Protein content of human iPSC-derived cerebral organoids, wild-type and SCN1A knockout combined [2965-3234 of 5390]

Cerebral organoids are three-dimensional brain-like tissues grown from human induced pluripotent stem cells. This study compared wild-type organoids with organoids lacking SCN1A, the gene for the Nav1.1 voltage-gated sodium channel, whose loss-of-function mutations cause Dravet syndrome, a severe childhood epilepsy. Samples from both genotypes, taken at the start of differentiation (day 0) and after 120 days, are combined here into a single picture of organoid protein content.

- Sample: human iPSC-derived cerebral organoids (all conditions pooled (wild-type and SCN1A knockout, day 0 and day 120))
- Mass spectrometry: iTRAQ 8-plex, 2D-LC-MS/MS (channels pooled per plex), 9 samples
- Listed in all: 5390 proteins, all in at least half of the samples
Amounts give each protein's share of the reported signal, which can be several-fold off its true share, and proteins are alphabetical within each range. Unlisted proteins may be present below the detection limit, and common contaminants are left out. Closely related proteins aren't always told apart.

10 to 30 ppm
Gene	Accession	Protein
AARS2	Q5JTZ9	Alanine--tRNA ligase, mitochondrial
ABHD11	Q8NFV4	sn-1-specific diacylglycerol lipase ABHD11
ABR	Q12979	Active breakpoint cluster region-related protein
ACAD8	Q9UKU7	Isobutyryl-CoA dehydrogenase, mitochondrial
ACADS	P16219	Short-chain specific acyl-CoA dehydrogenase, mitochondrial
ACBD6	Q9BR61	Acyl-CoA-binding domain-containing protein 6
ADISSP	Q9GZN8	Adipose-secreted signaling protein
AGPAT1	Q99943	1-acyl-sn-glycerol-3-phosphate acyltransferase alpha
AGPAT5	Q9NUQ2	1-acyl-sn-glycerol-3-phosphate acyltransferase epsilon
AIDA	Q96BJ3	Axin interactor, dorsalization-associated protein
AIP	O00170	AH receptor-interacting protein
AKAP1	Q92667	A-kinase anchor protein 1, mitochondrial
ANKMY2	Q8IV38	Ankyrin repeat and MYND domain-containing protein 2
ANKRD28	O15084	Serine/threonine-protein phosphatase 6 regulatory ankyrin repeat subunit A
ANOS1	P23352	Anosmin-1
AP3S1	Q92572	AP-3 complex subunit sigma-1
ARFGEF3	Q5TH69	Brefeldin A-inhibited guanine nucleotide-exchange protein 3
ARGLU1	Q9NWB6	Arginine and glutamate-rich protein 1
ARHGAP17	Q68EM7	Rho GTPase-activating protein 17
ARMCX1	Q9P291	Armadillo repeat-containing X-linked protein 1
ASH2L	Q9UBL3	Set1/Ash2 histone methyltransferase complex subunit ASH2
ASPH	Q12797	Aspartyl/asparaginyl beta-hydroxylase
ATCAY	Q86WG3	Caytaxin
ATP2C1	P98194	Calcium-transporting ATPase type 2C member 1
ATP6V1G2	O95670	V-type proton ATPase subunit G 2
BABAM2	Q9NXR7	BRISC and BRCA1-A complex member 2
BCAM	P50895	Basal cell adhesion molecule
BCAT2	O15382	Branched-chain-amino-acid aminotransferase, mitochondrial
BCKDHB	P21953	2-oxoisovalerate dehydrogenase subunit beta, mitochondrial
BCKDK	O14874	Branched-chain alpha-ketoacid dehydrogenase kinase
BDH1	Q02338	D-beta-hydroxybutyrate dehydrogenase, mitochondrial
BEND3	Q5T5X7	BEN domain-containing protein 3
BID	P55957	BH3-interacting domain death agonist
BPGM	P07738	Bisphosphoglycerate mutase
BRCC3	P46736	Lys-63-specific deubiquitinase BRCC36
BUB1B	O60566	Mitotic checkpoint serine/threonine-protein kinase BUB1 beta
CAMSAP3	Q9P1Y5	Calmodulin-regulated spectrin-associated protein 3
CDC42EP4	Q9H3Q1	Cdc42 effector protein 4
CDKN2AIPNL	Q96HQ2	CDKN2AIP N-terminal-like protein
CHEK1	O14757	Serine/threonine-protein kinase Chk1
CHMP6	Q96FZ7	Charged multivesicular body protein 6
CHMP7	Q8WUX9	Charged multivesicular body protein 7
CIAO2B	Q9Y3D0	Cytosolic iron-sulfur assembly component 2B
COA7	Q96BR5	Cytochrome c oxidase assembly factor 7
COASY	Q13057	Bifunctional coenzyme A synthase
COQ9	O75208	Ubiquinone biosynthesis protein COQ9, mitochondrial
CORO2A	Q92828	Coronin-2A
CPSF4	O95639	Cleavage and polyadenylation specificity factor subunit 4
CYB5R2	Q6BCY4	NADH-cytochrome b5 reductase 2
DHX37	Q8IY37	Probable ATP-dependent RNA helicase DHX37
DIDO1	Q9BTC0	Death-inducer obliterator 1
DIP2C	Q9Y2E4	Disco-interacting protein 2 homolog C
DIS3L2	Q8IYB7	DIS3-like exonuclease 2
DKK3	Q9UBP4	Dickkopf-related protein 3
DMD	P11532	Dystrophin
DOCK1	Q14185	Dedicator of cytokinesis protein 1
EDC3	Q96F86	Enhancer of mRNA-decapping protein 3
EHMT1	Q9H9B1	Histone-lysine N-methyltransferase EHMT1
EIF1B	O60739	Eukaryotic translation initiation factor 1b
EIF4G3	O43432	Eukaryotic translation initiation factor 4 gamma 3
ELMO2	Q96JJ3	Engulfment and cell motility protein 2
EP300	Q09472	Histone acetyltransferase p300
EPHA1	P21709	Ephrin type-A receptor 1
ERAP1	Q9NZ08	Endoplasmic reticulum aminopeptidase 1
ESYT2	A0FGR8	Extended synaptotagmin-2
EXOC8	Q8IYI6	Exocyst complex component 8
EXOSC9	Q06265	Exosome complex component RRP45
FADS1	O60427	Acyl-CoA (8-3)-desaturase
FAM171A2	A8MVW0	Protein FAM171A2
FANCD2	Q9BXW9	Fanconi anemia group D2 protein
FANCI	Q9NVI1	Fanconi anemia group I protein
FAR1	Q8WVX9	Fatty acyl-CoA reductase 1
FMNL2	Q96PY5	Formin-like protein 2
FSD1L	Q9BXM9	FSD1-like protein
FUCA2	Q9BTY2	Plasma alpha-L-fucosidase
GAK	O14976	Cyclin-G-associated kinase
GATD1	Q8NB37	Glutamine amidotransferase-like class 1 domain-containing protein 1
GFPT2	O94808	Glutamine--fructose-6-phosphate aminotransferase [isomerizing] 2
GINS4	Q9BRT9	DNA replication complex GINS protein SLD5
GNPAT	O15228	Dihydroxyacetone phosphate acyltransferase
GNPNAT1	Q96EK6	Glucosamine 6-phosphate N-acetyltransferase
GOLGA3	Q08378	Golgin subfamily A member 3
GOLIM4	O00461	Golgi integral membrane protein 4
GPC3	P51654	Glypican-3
GPD1L	Q8N335	Glycerol-3-phosphate dehydrogenase 1-like protein
GPR108	Q9NPR9	Protein GPR108
GSDME	O60443	Gasdermin-E
GSTA4	O15217	Glutathione S-transferase A4
GSTK1	Q9Y2Q3	Glutathione S-transferase kappa 1
GSTZ1	O43708	Maleylacetoacetate isomerase
GULP1	Q9UBP9	PTB domain-containing engulfment adapter protein 1
HDAC1	Q13547	Histone deacetylase 1
HECTD4	Q9Y4D8	Probable E3 ubiquitin-protein ligase HECTD4
HEXIM1	O94992	Protein HEXIM1
HGH1	Q9BTY7	Protein HGH1 homolog
HMGN3	Q15651	High mobility group nucleosome-binding domain-containing protein 3
IFT27	Q9BW83	Intraflagellar transport protein 27 homolog
IGBP1	P78318	Immunoglobulin-binding protein 1
IMP3	Q9NV31	U3 small nucleolar ribonucleoprotein protein IMP3
IQSEC1	Q6DN90	IQ motif and SEC7 domain-containing protein 1
ITPK1	Q13572	Inositol-tetrakisphosphate 1-kinase
KDSR	Q06136	3-ketodihydrosphingosine reductase
LAMB2	P55268	Laminin subunit beta-2
LCP1	P13796	Plastin-2
LGALSL	Q3ZCW2	Galectin-related protein
LHPP	Q9H008	Phospholysine phosphohistidine inorganic pyrophosphate phosphatase
LLPH	Q9BRT6	Protein LLP homolog
LMAN2L	Q9H0V9	VIP36-like protein
LRRC57	Q8N9N7	Leucine-rich repeat-containing protein 57
LSG1	Q9H089	Large subunit GTPase 1 homolog
LYAR	Q9NX58	Cell growth-regulating nucleolar protein
MAD1L1	Q9Y6D9	Mitotic spindle assembly checkpoint protein MAD1
MAP3K7	O43318	Mitogen-activated protein kinase kinase kinase 7
MAP7	Q14244	Ensconsin
MAPK14	Q16539	Mitogen-activated protein kinase 14
MAPK8	P45983	Mitogen-activated protein kinase 8
MCRIP1	C9JLW8	Mapk-regulated corepressor-interacting protein 1
METTL3	Q86U44	N(6)-adenosine-methyltransferase catalytic subunit METTL3
MLF2	Q15773	Myeloid leukemia factor 2
MMP15	P51511	Matrix metalloproteinase-15
MPC2	O95563	Mitochondrial pyruvate carrier 2
MRPL43	Q8N983	Large ribosomal subunit protein mL43
MRPS10	P82664	Small ribosomal subunit protein uS10m
MRPS18B	Q9Y676	Small ribosomal subunit protein mS40
MRPS26	Q9BYN8	Small ribosomal subunit protein mS26
MRPS6	P82932	Small ribosomal subunit protein bS6m
MTFR1L	Q9H019	Mitochondrial fission regulator 1-like
MTOR	P42345	Serine/threonine-protein kinase mTOR
MVP	Q14764	Major vault protein
MYLK	Q15746	Myosin light chain kinase, smooth muscle
NAA35	Q5VZE5	N-alpha-acetyltransferase 35, NatC auxiliary subunit
NACC1	Q96RE7	Nucleus accumbens-associated protein 1
NAV1	Q8NEY1	Neuron navigator 1
NBAS	A2RRP1	NBAS subunit of NRZ tethering complex
NCK2	O43639	Cytoplasmic protein NCK2
NDUFA2	O43678	NADH dehydrogenase [ubiquinone] 1 alpha subcomplex subunit 2
NDUFAF3	Q9BU61	NADH dehydrogenase [ubiquinone] 1 alpha subcomplex assembly factor 3
NDUFAF7	Q7L592	Protein arginine methyltransferase NDUFAF7, mitochondrial
NECAP1	Q8NC96	Adaptin ear-binding coat-associated protein 1
NECTIN1	Q15223	Nectin-1
NELFE	P18615	Negative elongation factor E
NENF	Q9UMX5	Neudesin
NID2	Q14112	Nidogen-2
NIP7	Q9Y221	60S ribosome subunit biogenesis protein NIP7 homolog
NME3	Q13232	Nucleoside diphosphate kinase 3
NOL10	Q9BSC4	Nucleolar protein 10
NPC1	O15118	NPC intracellular cholesterol transporter 1
NRCAM	Q92823	Neuronal cell adhesion molecule
NRXN1	Q9ULB1	Neurexin-1
NT5DC3	Q86UY8	5'-nucleotidase domain-containing protein 3
NTMT1	Q9BV86	N-terminal Xaa-Pro-Lys N-methyltransferase 1
PARN	O95453	Poly(A)-specific ribonuclease PARN
PCM1	Q15154	Pericentriolar material 1 protein
PCYOX1L	Q8NBM8	Prenylcysteine oxidase 1-like
PDLIM3	Q53GG5	PDZ and LIM domain protein 3
PGAP1	Q75T13	GPI inositol-deacylase
PICALM	Q13492	Phosphatidylinositol-binding clathrin assembly protein
PIGT	Q969N2	GPI-anchor transamidase component PIGT
PIH1D1	Q9NWS0	PIH1 domain-containing protein 1
PIP4K2A	P48426	Phosphatidylinositol 5-phosphate 4-kinase type-2 alpha
PLIN2	Q99541	Perilipin-2
PLOD3	O60568	Multifunctional procollagen lysine hydroxylase and glycosyltransferase LH3
PLXNC1	O60486	Plexin-C1
PNKP	Q96T60	Bifunctional polynucleotide phosphatase/kinase
PNO1	Q9NRX1	RNA-binding protein PNO1
POLA1	P09884	DNA polymerase alpha catalytic subunit
POLR2J/POLR2J3/POLR2J2	P52435	DNA-directed RNA polymerase II subunit RPB11-a
PPFIA2	O75334	Liprin-alpha-2
PPP1R8	Q12972	Nuclear inhibitor of protein phosphatase 1
PPP1R9B	Q96SB3	Neurabin-2
PRIM2	P49643	DNA primase large subunit
PRKAA1	Q13131	5'-AMP-activated protein kinase catalytic subunit alpha-1
PRKCB	P05771	Protein kinase C beta type
PRPF38A	Q8NAV1	Pre-mRNA-splicing factor 38A
PRR36	Q9H6K5	Proline-rich protein 36
PSD3	Q9NYI0	PH and SEC7 domain-containing protein 3
PSMG2	Q969U7	Proteasome assembly chaperone 2
PTP4A2	Q12974	Protein tyrosine phosphatase type IVA 2
PURB	Q96QR8	Transcriptional regulator protein Pur-beta
QSOX2	Q6ZRP7	Sulfhydryl oxidase 2
QTRT2	Q9H974	Queuine tRNA-ribosyltransferase accessory subunit 2
RAB23	Q9ULC3	Ras-related protein Rab-23
RAB29	O14966	Ras-related protein Rab-7L1
RAB4A	P20338	Ras-related protein Rab-4A
RALB	P11234	Ras-related protein Ral-B
RAMAC/RAMACL	Q9BTL3	RNA guanine-N7 methyltransferase activating subunit
RANBP9	Q96S59	Ran-binding protein 9
RBFOX2	O43251	RNA binding protein fox-1 homolog 2
RBM22	Q9NW64	Pre-mRNA-splicing factor RBM22
RBM42	Q9BTD8	RNA-binding protein 42
RIOX1	Q9H6W3	Ribosomal oxygenase 1
RPAP1	Q9BWH6	RNA polymerase II-associated protein 1
RPE/RPEL1	Q96AT9	Ribulose-phosphate 3-epimerase
RPS6KA3	P51812	Ribosomal protein S6 kinase alpha-3
RRM2B	Q7LG56	Ribonucleoside-diphosphate reductase subunit M2 B
RRP1	P56182	Ribosomal RNA processing protein 1 homolog A
RTF1	Q92541	RNA polymerase-associated protein RTF1 homolog
SAP130	Q9H0E3	Histone deacetylase complex subunit SAP130
SAR1B	Q9Y6B6	Small COPII coat GTPase SAR1B
SCAF8	Q9UPN6	SR-related and CTD-associated factor 8
SCD	O00767	Stearoyl-CoA desaturase
SDF2	Q99470	Stromal cell-derived factor 2
SDF4	Q9BRK5	45 kDa calcium-binding protein
SDR39U1	Q9NRG7	Epimerase family protein SDR39U1
SEC16A	O15027	Protein transport protein Sec16A
SEC24B	O95487	Protein transport protein Sec24B
SEC24D	O94855	Protein transport protein Sec24D
SEMA6A	Q9H2E6	Semaphorin-6A
SHC1	P29353	SHC-transforming protein 1
SHROOM2	Q13796	Protein Shroom2
SLC12A2	P55011	Solute carrier family 12 member 2
SLC1A2	P43004	Excitatory amino acid transporter 2
SLC27A1	Q6PCB7	Long-chain fatty acid transport protein 1
SLC7A3	Q8WY07	Cationic amino acid transporter 3
SLIT1	O75093	Slit homolog 1 protein
SLK	Q9H2G2	STE20-like serine/threonine-protein kinase
SMAD2	Q15796	Mothers against decapentaplegic homolog 2
SMG1	Q96Q15	Serine/threonine-protein kinase SMG1
SMYD5	Q6GMV2	Protein-lysine N-trimethyltransferase SMYD5
SNTB1	Q13884	Beta-1-syntrophin
SNX9	Q9Y5X1	Sorting nexin-9
SPAST	Q9UBP0	Spastin
SPCS1	Q9Y6A9	Signal peptidase complex subunit 1
SPINT1	O43278	Kunitz-type protease inhibitor 1
SPTLC1	O15269	Serine palmitoyltransferase 1
SS18	Q15532	Protein SSXT
STAMBP	O95630	STAM-binding protein
STRIP1	Q5VSL9	Striatin-interacting protein 1
STRN3	Q13033	Striatin-3
STX4	Q12846	Syntaxin-4
STX6	O43752	Syntaxin-6
STX8	Q9UNK0	Syntaxin-8
SULT1A1/SULT1A2/SULT1A4/…	P50225	Sulfotransferase 1A1
SUPV3L1	Q8IYB8	ATP-dependent RNA helicase SUPV3L1, mitochondrial
TERF2IP	Q9NYB0	Telomeric repeat-binding factor 2-interacting protein 1
TIGAR	Q9NQ88	Fructose-2,6-bisphosphatase TIGAR
TK1	P04183	Thymidine kinase, cytosolic
TLE1/TLE4	Q04724	Transducin-like enhancer protein 1
TMEM11	P17152	Transmembrane protein 11, mitochondrial
TMEM126A	Q9H061	Transmembrane protein 126A
TMEM165	Q9HC07	Putative divalent cation/proton antiporter TMEM165
TMEM214	Q6NUQ4	Transmembrane protein 214
TMEM65	Q6PI78	Transmembrane protein 65
TMX2	Q9Y320	Thioredoxin-related transmembrane protein 2
TP53I3	Q53FA7	Quinone oxidoreductase PIG3
TRAPPC9	Q96Q05	Trafficking protein particle complex subunit 9
TRIM36	Q9NQ86	E3 ubiquitin-protein ligase TRIM36
TRRAP	Q9Y4A5	Transformation/transcription domain-associated protein
TUBGCP2	Q9BSJ2	Gamma-tubulin complex component 2
UBE2S	Q16763	Ubiquitin-conjugating enzyme E2 S
UBL4A	P11441	Ubiquitin-like protein 4A
UHRF1	Q96T88	E3 ubiquitin-protein ligase UHRF1
UPF2	Q9HAU5	Regulator of nonsense transcripts 2
UQCC2	Q9BRT2	Ubiquinol-cytochrome c reductase complex assembly factor 2
USP48	Q86UV5	Ubiquitin carboxyl-terminal hydrolase 48
UTP20	O75691	Small subunit processome component 20 homolog
VKORC1L1	Q8N0U8	Vitamin K epoxide reductase complex subunit 1-like protein 1
VPS13C	Q709C8	Intermembrane lipid transfer protein VPS13C
VPS18	Q9P253	Vacuolar protein sorting-associated protein 18 homolog
VPS51	Q9UID3	Vacuolar protein sorting-associated protein 51 homolog
WASF1	Q92558	Actin-binding protein WASF1
WASL	O00401	Actin nucleation-promoting factor WASL
WBP2	Q969T9	WW domain-binding protein 2
WDR6	Q9NNW5	tRNA (34-2'-O)-methyltransferase regulator WDR6
WNK1	Q9H4A3	Serine/threonine-protein kinase WNK1
WTAP	Q15007	Pre-mRNA-splicing regulator WTAP
XAB2	Q9HCS7	Pre-mRNA-splicing factor SYF1
XIAP	P98170	E3 ubiquitin-protein ligase XIAP
YY1/YY2	P25490	Transcriptional repressor protein YY1
ZC3H14	Q6PJT7	Zinc finger CCCH domain-containing protein 14